Protein content of high-quality eggs from domesticated pikeperch (Sander lucioperca) (rows 1–202 of 405)

Unfertilised eggs were collected from domesticated pikeperch females whose egg batches were classed as high quality, meaning good developmental competence after fertilisation. Egg quality is variable in this newly domesticated aquaculture species and is a major obstacle to production. Whole eggs were homogenised and their proteins measured by label-free LC-MS/MS.

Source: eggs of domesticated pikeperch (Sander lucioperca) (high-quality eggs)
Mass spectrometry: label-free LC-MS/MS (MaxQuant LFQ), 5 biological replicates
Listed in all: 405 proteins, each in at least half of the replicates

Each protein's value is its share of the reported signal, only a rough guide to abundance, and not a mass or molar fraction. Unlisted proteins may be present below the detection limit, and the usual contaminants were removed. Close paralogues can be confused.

XP_035863458.1 vitellogenin-2-like isoform X5: 63%
XP_035863459.1 vitellogenin-2-like: 4.8%
XP_031161846.1 ladderlectin-like isoform X3: 4.6%
XP_031163119.1 vitellogenin-2-like: 3.5%
XP_031150861.1 galactose-specific lectin nattectin-like isoform X2: 3.1%
XP_035860025.1 galactose-specific lectin nattectin-like: 2.1%
XP_035860021.1 galactose-specific lectin nattectin-like isoform X3: 2.1%
XP_031162939.1 vitellogenin-1-like: 2.1%
XP_031163213.1 vitellogenin 3, phosvitinless: 2.1%
XP_035858660.1 zona pellucida sperm-binding protein 3-like isoform X2: 1.5%
XP_031173133.1 zona pellucida sperm-binding protein 4-like: 1%
XP_035857274.1 galactose-specific lectin nattectin-like: 0.96%
XP_031139598.2 alpha-2-macroglobulin-like: 0.7%
XP_035858663.1 zona pellucida sperm-binding protein 4-like: 0.55%
XP_035864658.1 arachidonate 12-lipoxygenase, 12R-type-like isoform X1: 0.52%
XP_035850171.1 L-amino-acid oxidase-like isoform X1: 0.39%
XP_031165522.1 serpin A3-6-like: 0.32%
XP_035856321.1 complement C3-like: 0.26%
XP_031176570.1 actin, cytoplasmic 2: 0.26%
XP_035849954.1 uncharacterized protein LOC116043301: 0.22%
XP_031165513.1 serpin A3-3-like: 0.17%
XP_031161850.1 type-2 ice-structuring protein-like isoform X4: 0.17%
XP_035852650.1 pentraxin fusion protein-like: 0.16%
XP_031167469.1 ribosyldihydronicotinamide dehydrogenase: 0.13%
XP_031172378.1 transketolase-like protein 2: 0.13%
XP_035853663.1 nucleoside diphosphate kinase A1-like isoform X2: 0.12%
XP_031155463.1 glyceraldehyde-3-phosphate dehydrogenase: 0.12%
XP_031147370.1 ATP synthase subunit beta, mitochondrial: 0.12%
XP_031151519.1 elongation factor 1-alpha: 0.1%
XP_031150859.1 galactose-specific lectin nattectin-like isoform X2: 0.098%
XP_031171666.1 cystatin-like: 0.097%
XP_031132531.2 galactose-specific lectin nattectin-like: 0.092%
XP_031133679.1 tubulin beta-1 chain-like: 0.085%
XP_031161302.1 ATP synthase subunit alpha, mitochondrial-like: 0.084%
XP_031139526.1 apolipoprotein A-Ib: 0.082%
XP_031145028.1 complement C3-like isoform X1: 0.077%
XP_031163935.1 phosphoglycerate kinase 1: 0.072%
XP_031165521.1 serpin A3-5-like: 0.072%
XP_031175969.1 fructose-bisphosphate aldolase C-B: 0.065%
XP_031155522.1 triosephosphate isomerase B: 0.063%
XP_031176904.1 tubulin alpha chain-like isoform X2: 0.059%
XP_031178426.1 cysteine-rich venom protein-like: 0.056%
XP_031178344.1 uncharacterized protein LOC116066419: 0.053%
XP_031166541.1 heat shock cognate 71 kDa protein: 0.053%
XP_031139592.1 alpha-2-macroglobulin-like isoform X2: 0.052%
XP_031174067.1 elongation factor 2-like: 0.051%
XP_031164272.1 ubiquitin-40S ribosomal protein S27a: 0.047%
XP_031163619.1 leukocyte elastase inhibitor-like: 0.046%
XP_031165512.1 serpin A3-5-like isoform X5: 0.046%
XP_035861971.1 protein S100-A1: 0.045%
XP_031150146.1 zona pellucida sperm-binding protein 4-like: 0.043%
XP_031136267.1 creatine kinase, brain a isoform X3: 0.043%
XP_031169622.1 beta-enolase isoform X2: 0.04%
XP_031134061.1 malate dehydrogenase, mitochondrial: 0.039%
XP_031157901.1 non-muscle cofilin 1-like: 0.038%
XP_031138780.1 endoplasmin: 0.038%
XP_031178366.1 heat shock protein HSP 90-beta isoform X1: 0.035%
XP_031143819.1 peptidyl-prolyl cis-trans isomerase-like: 0.035%
XP_031162269.1 bifunctional purine biosynthesis protein PURH: 0.035%
XP_031140279.1 peroxiredoxin-2: 0.034%
XP_031132893.1 ubiquitin carboxyl-terminal hydrolase isozyme L1: 0.033%
XP_031158556.1 malate dehydrogenase, cytoplasmic isoform X2: 0.033%
XP_035860190.1 60 kDa heat shock protein, mitochondrial: 0.032%
XP_031150627.1 glyceraldehyde-3-phosphate dehydrogenase: 0.032%
XP_031150158.1 transferrin-a isoform X1: 0.03%
XP_031175582.1 fructose-bisphosphate aldolase B: 0.029%
XP_035862085.1 galactose-specific lectin nattectin-like: 0.029%
XP_031160222.1 40S ribosomal protein S3: 0.028%
XP_031150298.1 40S ribosomal protein S8: 0.028%
XP_031165516.1 serpin A3-6-like: 0.028%
XP_035861509.1 zona pellucida glycoprotein 3f, tandem duplicate 2: 0.028%
XP_031158926.1 elongation factor 1-gamma isoform X1: 0.026%
XP_031177784.2 T-complex protein 1 subunit alpha: 0.025%
XP_031151055.1 protein disulfide-isomerase A3: 0.025%
XP_031145920.1 transaldolase: 0.024%
XP_035854946.1 coagulation factor XIII A chain-like isoform X1: 0.024%
XP_035862199.1 apolipoprotein A-II: 0.023%
XP_035848725.1 stathmin-like: 0.023%
XP_031135082.1 zona pellucida sperm-binding protein 3: 0.023%
XP_031138690.1 60S ribosomal protein L4-B-like: 0.022%
XP_031175354.1 guanine nucleotide-binding protein subunit beta-2-like 1: 0.022%
XP_035851218.1 leucine-rich repeat extensin-like protein 2 isoform X1: 0.022%
XP_031152036.1 60S acidic ribosomal protein P1: 0.022%
XP_031170100.1 glutamic-oxaloacetic transaminase 2b, mitochondrial: 0.022%
XP_031173479.1 60S ribosomal protein L7a, partial: 0.021%
XP_031133616.1 endoplasmic reticulum chaperone BiP isoform X2: 0.021%
XP_031173678.1 betaine--homocysteine S-methyltransferase 1: 0.021%
XP_031164781.1 peptidyl-prolyl cis-trans isomerase A: 0.021%
XP_031175972.1 ADP/ATP translocase 2: 0.02%
XP_031176567.2 serine hydroxymethyltransferase, cytosolic isoform X3: 0.02%
XP_031144960.1 zona pellucida sperm-binding protein 3: 0.02%
XP_031150977.2 40S ribosomal protein SA: 0.02%
XP_031137965.1 60S ribosomal protein L7: 0.02%
XP_031137773.1 T-complex protein 1 subunit epsilon: 0.02%
XP_031178343.1 uncharacterized protein LOC116066418: 0.02%
XP_031178605.1 14-3-3 protein zeta-like: 0.02%
XP_031158590.1 T-complex protein 1 subunit delta: 0.019%
XP_031170590.1 cystatin-like: 0.019%
XP_031177527.1 40S ribosomal protein S12: 0.019%
XP_031159597.1 alcohol dehydrogenase class-3: 0.019%
XP_031139619.2 alpha-2-macroglobulin-like: 0.019%, detected in 4 of 5
XP_031172327.1 ubiquitin-like modifier-activating enzyme 1: 0.019%
XP_031179987.1 60S acidic ribosomal protein P2-like: 0.019%
XP_035861497.1 histone-binding protein N1/N2-like isoform X3: 0.019%
XP_031174743.1 60S ribosomal protein L3: 0.019%
XP_031132975.1 T-complex protein 1 subunit gamma: 0.019%
XP_035857593.1 alpha-2-macroglobulin-like isoform X1: 0.019%
XP_035856234.1 protein disulfide-isomerase: 0.019%
XP_035850528.1 14-3-3 protein beta/alpha-1: 0.018%
XP_031165227.1 60S ribosomal protein L18a: 0.018%
XP_031163506.1 elongation factor 1-beta: 0.018%
XP_035864503.1 T-complex protein 1 subunit theta isoform X1: 0.018%
XP_031133016.1 60S acidic ribosomal protein P0 isoform X1: 0.018%
XP_031142609.1 glutathione S-transferase Mu 3-like isoform X1: 0.018%
XP_031172703.1 14-3-3 protein beta/alpha-1-like: 0.017%
XP_031168237.1 40S ribosomal protein S2: 0.017%
XP_031151997.2 zona pellucida sperm-binding protein 4-like isoform X4: 0.017%
XP_031162589.1 voltage-dependent anion-selective channel protein 2: 0.017%
XP_031132670.1 40S ribosomal protein S3a: 0.017%
XP_031164875.1 transitional endoplasmic reticulum ATPase: 0.017%
XP_031176948.1 zona pellucida sperm-binding protein 4-like: 0.017%
XP_031147767.1 hemopexin isoform X2: 0.017%
XP_031165518.1 serpin A3-5-like isoform X2: 0.017%
XP_031150866.1 galactose-specific lectin nattectin-like isoform X2: 0.016%
XP_031148913.1 5-nucleotidase: 0.016%
XP_031158360.1 T-complex protein 1 subunit beta: 0.016%
XP_031138150.1 complement factor H: 0.016%
XP_035855184.1 pyruvate kinase PKM isoform X4: 0.015%
XP_031143110.1 lysozyme C-like: 0.015%
XP_031136803.1 T-complex protein 1 subunit zeta: 0.015%
XP_031150372.1 eukaryotic translation elongation factor 1 delta a (guanine nucleotide exchange protein) isoform X15: 0.015%
XP_031136720.1 superoxide dismutase: 0.014%, detected in 4 of 5
XP_031175878.1 60S ribosomal protein L23a: 0.014%
XP_031144314.1 T-complex protein 1 subunit eta: 0.014%
XP_031166359.1 methylmalonate-semialdehyde dehydrogenase: 0.014%
XP_031151713.1 adenylyl cyclase-associated protein 1: 0.014%
XP_031146726.1 40S ribosomal protein S25: 0.014%
XP_031160296.1 40S ribosomal protein S4, X isoform: 0.014%
XP_031169431.1 40S ribosomal protein S16 isoform X1: 0.014%
XP_031155321.1 40S ribosomal protein S9: 0.014%
XP_031140360.1 60S ribosomal protein L10a isoform X1: 0.014%
XP_035859240.1 adenosine deaminase 2-A-like isoform X2: 0.013%
XP_031156726.1 tubulin beta-2b chain: 0.013%
XP_031168784.1 zona pellucida sperm-binding protein 3-like: 0.013%
XP_035857807.1 cofilin-1 isoform X2: 0.013%, detected in 4 of 5
XP_031158125.1 40S ribosomal protein S18: 0.013%
XP_031168855.1 hemoglobin subunit beta-2-like: 0.013%
XP_031161870.1 60S ribosomal protein L6: 0.012%
XP_031180235.1 60S ribosomal protein L13: 0.012%
XP_031158948.1 GTP-binding nuclear protein Ran: 0.012%
XP_031142489.1 6-phosphogluconate dehydrogenase, decarboxylating: 0.012%
XP_031179356.1 proteasome subunit alpha type-5: 0.012%
XP_031163753.1 40S ribosomal protein S7: 0.012%
XP_031168446.1 2,3-cyclic-nucleotide 3-phosphodiesterase isoform X2: 0.012%
XP_031157229.1 adenosylhomocysteinase: 0.012%
XP_031151523.1 60S ribosomal protein L11: 0.011%
XP_035849037.1 digestive cysteine proteinase 2: 0.011%
XP_031141558.1 60S ribosomal protein L9 isoform X1: 0.011%
XP_031166408.1 peptidyl-prolyl cis-trans isomerase FKBP3: 0.011%
XP_031175853.1 peroxiredoxin-4: 0.011%
XP_031138154.1 complement factor H-like isoform X3: 0.011%
XP_031135626.1 zona pellucida sperm-binding protein 3-like isoform X2: 0.011%
XP_031175262.1 thymosin beta 1: 0.011%
XP_031175494.1 ATP synthase subunit O, mitochondrial: 0.011%
XP_031161983.2 nucleosome assembly protein 1-like 1 isoform X2: 0.011%
XP_031155285.1 60S ribosomal protein L18: 0.011%
XP_035856634.1 4-trimethylaminobutyraldehyde dehydrogenase: 0.01%
XP_031174139.1 60S ribosomal protein L5 isoform X1: 0.01%
XP_031170500.1 galactose-specific lectin nattectin-like: 0.01%
XP_031163587.1 40S ribosomal protein S20: 0.01%
XP_035849389.1 uncharacterized protein LOC116049020 isoform X1: 0.01%
XP_031166438.2 zona pellucida sperm-binding protein 3-like: 0.01%
XP_031165794.1 eukaryotic translation initiation factor 5A-1-like: 0.01%
XP_031174748.1 60S ribosomal protein L27: 0.0099%
XP_031135359.1 eukaryotic translation initiation factor 4A1A: 0.0098%
XP_031153860.1 D-3-phosphoglycerate dehydrogenase: 0.0097%
XP_031162853.1 profilin-2 isoform X2: 0.0097%, detected in 4 of 5
XP_031178429.1 probable aminopeptidase NPEPL1: 0.0097%
XP_031157953.1 60S ribosomal protein L22: 0.0095%
XP_031172193.1 peptidyl-prolyl cis-trans isomerase B: 0.0095%
XP_031144469.1 ubiquitin carboxyl-terminal hydrolase isozyme L3: 0.0095%
XP_031176479.1 aconitate hydratase, mitochondrial-like: 0.0095%
XP_031152517.1 ribonucleoside-diphosphate reductase large subunit: 0.0095%
XP_031173569.1 kynurenine--oxoglutarate transaminase 1 isoform X3: 0.0095%
XP_031152089.1 60S ribosomal protein L30: 0.0094%
XP_031172593.2 complement receptor type 1 isoform X2: 0.0093%
XP_031178695.1 aldehyde dehydrogenase, mitochondrial: 0.009%
XP_031175052.1 60S ribosomal protein L17: 0.0089%, detected in 4 of 5
XP_031143949.1 proteasome subunit alpha type-6: 0.0087%
XP_031169924.1 saccharopine dehydrogenase-like oxidoreductase: 0.0086%
XP_031172635.1 nascent polypeptide-associated complex subunit alpha isoform X6: 0.0085%
XP_035860018.1 S-formylglutathione hydrolase-like: 0.0084%
XP_031147330.1 hemoglobin subunit alpha-like: 0.0084%, detected in 4 of 5
XP_031168120.1 40S ribosomal protein S11 isoform X2: 0.0083%
XP_031165937.1 hydroxyacyl-CoA dehydrogenase trifunctional multienzyme complex subunit alpha b: 0.0083%
XP_031150085.1 proteasome subunit alpha-type 8: 0.0083%
XP_031139716.1 ceruloplasmin: 0.0081%
XP_031147694.1 tubulin alpha chain: 0.008%
XP_031151139.1 60S ribosomal protein L27a isoform X2: 0.008%
XP_035849115.1 14-3-3 protein zeta/delta: 0.0079%
XP_031156214.1 ATP synthase subunit gamma, mitochondrial isoform X3: 0.0079%
XP_031161948.1 metalloproteinase inhibitor 3-like: 0.0078%

Vitellogenin-derived yolk proteins account for most of the signal, as expected for a yolk-rich fish egg, followed by galactose-binding lectins (ladderlectin- and nattectin-like) and zona pellucida proteins of the egg envelope. Plasma-type proteins such as complement C3, serpins, apolipoprotein A-I and alpha-2-macroglobulin also rank high. Some of these may be maternally deposited in the egg, and others may come from ovarian fluid carried over with the eggs.